**Nuclear pore complex protein Nup50 (Nup50) in Mus musculus (entries 1 to 160 of 321)**

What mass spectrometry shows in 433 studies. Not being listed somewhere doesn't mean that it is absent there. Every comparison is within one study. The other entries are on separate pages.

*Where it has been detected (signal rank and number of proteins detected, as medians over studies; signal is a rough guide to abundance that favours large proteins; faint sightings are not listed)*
- lymph node T cells — no. 510 of 7000 (1 study)
- E0771 cells — no. 630 of 6000 (1 study)
- MH22a cells — no. 650 of 6300 (1 study)
- hepatoma cells — no. 790 of 8600 (1 study)
- MIN6 cells — no. 790 of 8300 (1 study)
- pancreatic cancer organoids — no. 630 of 5100 (1 study)
- B16-F10 cells — no. 780 of 7400 (1 study)
- blood progenitor cells — no. 850 of 8300 (1 study)
- NSC-34 cells — no. 820 of 6300 (1 study)
- ML-1 cells — no. 870 of 7000 (1 study)
- CGR8 cells — no. 810 of 6000 (1 study)
- N9 microglia — no. 840 of 6300 (1 study)
- Ba/F3 cells — no. 780 of 4900 (3 studies, 750 to 1800)
- pluripotent stem cells — no. 960 of 7000 (1 study)
- head — no. 890 of 5800 (1 study)
- MutuDC cells — no. 940 of 6400 (1 study)
- embryo head — no. 1000 of 7400 (1 study)
- femur — no. 940 of 6200 (1 study)
- mIMCD-3 cells — no. 870 of 5100 (2 studies, 820 to 920)
- colon epithelium (Mus musculus with Citrobacter rodentium) — no. 980 of 6300 (1 study)
- lung adenocarcinoma cells — no. 920 of 5500 (1 study)
- pancreatic cancer cells — no. 1100 of 7100 (1 study)
- retinal progenitor cells — no. 860 of 4700 (1 study)
- Renca cells — no. 400 of 920 (1 study)
- somites — no. 1100 of 7500 (1 study)
- T cells — no. 1100 of 6100 (3 studies, 830 to 1100)
- BMA3.1A7 cells — no. 1000 of 5500 (1 study)
- forearm bone — no. 1100 of 6400 (1 study)
- Th2 cells — no. 1200 of 7200 (2 studies, 890 to 1400)
- immortalized macrophages — no. 970 of 4900 (1 study)
- posterior presomitic mesoderm — no. 1200 of 7400 (1 study)
- pelvis — no. 1100 of 6100 (1 study)
- spermatogonia — no. 1100 of 5900 (2 studies, 800 to 1400)
- KP-1 cells — no. 860 of 3600 (1 study)
- J774A.1 cells — no. 1100 of 5900 (1 study)
- IMG microglial cells — no. 1300 of 7700 (2 studies, 920 to 1600)
- LLC cells — no. 1100 of 5500 (1 study)
- kidney medullary cells — no. 950 of 4200 (1 study)
- KPK cells — no. 900 of 3700 (1 study)
- CD8+ T cells — no. 1200 of 6500 (15 studies, middle half 1100 to 1300)
- leukemia stem cells — no. 1200 of 6100 (2 studies, 900 to 1500)
- AML cells — no. 1100 of 5600 (1 study)
- Th17 cells — no. 1000 of 4600 (2 studies, 520 to 1600)
- cytotoxic T cells — no. 1300 of 6600 (5 studies, 650 to 1400)
- CD4+ T cells — no. 1300 of 7100 (7 studies, 740 to 1600)
- embryonic stem cells — no. 1100 of 4900 (26 studies, middle half 760 to 1300)
- preCFU-E bone marrow progenitors — no. 1000 of 4400 (1 study)
- anterior presomitic mesoderm — no. 1400 of 7500 (1 study)
- activated B cells — no. 1400 of 7800 (2 studies, 1200 to 1600)
- Neuro-2a cells — no. 1200 of 5200 (4 studies, 750 to 1500)
- B16 cells — no. 1200 of 5600 (1 study)
- muscle stem cells — no. 1300 of 6900 (1 study)
- bone marrow pro/pre-B cells — no. 1000 of 4200 (1 study)
- pancreatic epithelial cells — no. 1200 of 5400 (1 study)
- Pfa1 cells — no. 1000 of 4100 (1 study)
- round spermatids — no. 1300 of 6100 (2 studies, 1200 to 1400)
- spermatocytes — no. 1400 of 7000 (1 study)
- BV-2 cells — no. 1300 of 6100 (4 studies, 910 to 1700)
- pre-B cells — no. 930 of 3000 (2 studies, 900 to 960)
- preMegE bone marrow progenitors — no. 1100 of 4200 (1 study)
- CLU177 cells — no. 1100 of 4100 (1 study)
- activated splenocytes — no. 1200 of 5000 (1 study)
- lymph node fibroblastic reticular cells — no. 930 of 2800 (1 study)
- gastruloids — no. 1300 of 5000 (1 study)
- hepatocytes — no. 1500 of 6600 (3 studies, 1300 to 1500)
- iKras PDAC cells — no. 1300 of 5100 (1 study)
- lineage-negative bone marrow cells — no. 1100 of 4000 (1 study)
- intestinal organoids — no. 1200 of 4600 (3 studies, 1100 to 1700)
- cortical astrocytes — no. 1500 of 6500 (1 study)
- thymus — no. 1600 of 7800 (3 studies, 1600 to 2100)
- spinal cord neural stem cells — no. 1400 of 5400 (1 study)
- B cells — no. 1500 of 6000 (3 studies, 1300 to 2100)
- bone marrow monocytes — no. 1200 of 4100 (1 study)
- mammary tumor cells — no. 1000 of 2700 (1 study)
- intestinal epithelial cells — no. 1700 of 7300 (1 study)
- MEF cells — no. 1400 of 5100 (1 study)
- natural killer cells — no. 1300 of 4600 (2 studies, 1100 to 1600)
- LSK hematopoietic stem and progenitor cells — no. 770 of 1500 (1 study)
- blastocyst — no. 1300 of 4400 (3 studies, 1100 to 2300)
- lung tumor-derived cells — no. 850 of 1800 (1 study)
- embryonic fibroblasts — no. 1500 of 5500 (23 studies, middle half 1100 to 2100)
- renal proximal tubule cells — no. 910 of 2000 (1 study)
- NCU10K cells — no. 1200 of 3600 (1 study)
- neural stem cells — no. 1300 of 4000 (3 studies, 1100 to 1400)
- neocortex — no. 1500 of 5100 (1 study)
- intestine — no. 1800 of 7600 (3 studies, 1800 to 2500)
- neural progenitor cells — no. 1400 of 4600 (2 studies, 1300 to 1600)
- immortalized bone marrow-derived macrophages — no. 1400 of 4400 (5 studies, 1100 to 2500)
- muscle satellite cells — no. 1100 of 2700 (1 study)
- LM3 cells — no. 1600 of 5800 (1 study)
- fibroblasts — no. 1700 of 6400 (2 studies, 980 to 2500)
- spleen B cells — no. 1700 of 5900 (2 studies)
- neuroblastoma tumor — no. 2000 of 8200 (2 studies, 1600 to 2400)
- naive CD8+ T cells — no. 1500 of 4700 (2 studies, 1500 to 1600)
- Pfa1 embryonic fibroblasts — no. 970 of 1900 (1 study)
- intestinal crypts — no. 1400 of 3800 (2 studies, 1300 to 1500)
- small cell lung cancer cells — no. 1800 of 5700 (1 study)
- MPC3 cells — no. 1200 of 2500 (1 study)
- osteoclasts — no. 1400 of 3400 (1 study)
- NIH-3T3 cells — no. 1700 of 4900 (7 studies, 790 to 2300)
- bone marrow inflammatory monocytes — no. 1900 of 6700 (1 study)
- spleen T cells — no. 1400 of 3300 (1 study)
- cortical neurons (Mus musculus with West Nile virus) — no. 1700 of 4800 (1 study)
- γδT17 cells — no. 1900 of 6100 (1 study)
- RAW264.7 cells — no. 1700 of 5100 (4 studies, 1500 to 1800)
- Hepa 1-6 cells — no. 1900 of 6100 (2 studies, 1800 to 2000)
- colon epithelial cells — no. 1700 of 4700 (5 studies, 1200 to 1700)
- embryonic cerebral cortex — no. 1900 of 6200 (2 studies, 1200 to 2700)
- lens — no. 1400 of 3200 (1 study)
- CT26 cells — no. 1200 of 2100 (1 study)
- marginal zone B cells — no. 1800 of 4900 (1 study)
- splenic marginal zone B cells — no. 1800 of 4900 (1 study)
- primary myoblasts — no. 1800 of 5000 (2 studies, 1200 to 2400)
- blood basophils — no. 1600 of 3700 (1 study)
- ovary — no. 2200 of 6900 (2 studies, 1800 to 2600)
- hematopoietic progenitor cells — no. 2100 of 6600 (1 study)
- calvaria — no. 1800 of 4600 (1 study)
- T-cell blasts — no. 1700 of 4100 (1 study)
- activated T cells — no. 1300 of 2300 (1 study)
- astrocytes — no. 2200 of 6800 (2 studies)
- podocytes — no. 2300 of 7400 (1 study)
- bone marrow — no. 1800 of 4400 (4 studies, 1300 to 2100)
- primary hepatocytes — no. 1900 of 4900 (2 studies, 1200 to 2600)
- Hoxb8 progenitor cells — no. 1900 of 4800 (1 study)
- glomerulus — no. 2400 of 7400 (2 studies, 2200 to 2500)
- cortical GFP-negative cells — no. 1900 of 4700 (1 study)
- tenocytes — no. 2200 of 6200 (1 study)
- lung fibroblasts — no. 2400 of 7100 (1 study)
- macrophages — no. 2100 of 5500 (2 studies)
- AML12 cells — no. 1800 of 4100 (3 studies, 1500 to 1900)
- peritoneal exudate cells — no. 1900 of 4700 (1 study)
- jejunum — no. 2300 of 6700 (2 studies, 1800 to 2800)
- cortical neurons — no. 2200 of 5800 (6 studies, 1400 to 4200)
- RAW264.7 cells (Mus musculus with Streptococcus suis) — no. 1500 of 2800 (1 study)
- forebrain — no. 2500 of 7600 (1 study)
- spleen — no. 2300 of 6600 (11 studies, middle half 1900 to 2800)
- C2C12 cells — no. 2300 of 6100 (2 studies, 1700 to 2800)
- bone marrow-derived macrophages — no. 2300 of 6200 (8 studies, middle half 1800 to 2700)
- bone marrow neutrophils — no. 1900 of 4000 (3 studies, 1100 to 2300)
- gastric epithelial cells — no. 2000 of 4400 (1 study)
- embryo — no. 2200 of 5400 (2 studies, 890 to 3600)
- mast cells — no. 2500 of 6600 (1 study)
- bEnd.3 cells — no. 2200 of 5300 (2 studies, 1500 to 2900)
- TtT/GF cells — no. 1400 of 2000 (1 study)
- testis — no. 2400 of 5900 (7 studies, 1500 to 5500)
- cancer-associated fibroblasts — no. 2300 of 5500 (1 study)
- lung tumor — no. 2200 of 5000 (2 studies, 1800 to 2600)
- small intestine epithelium — no. 2000 of 4200 (2 studies, 1400 to 2600)
- fetal liver HSPCs — no. 1900 of 3800 (1 study)
- liver sinusoidal endothelial cells — no. 2600 of 6500 (1 study)
- Paneth cells — no. 2200 of 4600 (1 study)
- cortical thymic epithelial cells — no. 1700 of 2900 (1 study)
- skin fibroblasts — no. 2400 of 5400 (1 study)
- naive CD4+ T cells — no. 1800 of 3100 (1 study)
- microglia — no. 2600 of 6100 (8 studies, middle half 1900 to 3700)
- cortex — no. 2700 of 6700 (1 study)
- ileum — no. 2600 of 6100 (1 study)
- peritoneal mast cells — no. 2300 of 4700 (1 study)
- C2C12 myotubes — no. 2500 of 5400 (2 studies, 2200 to 2700)
- Paneth cells (Mus musculus with Salmonella enterica) — no. 2300 of 4600 (1 study)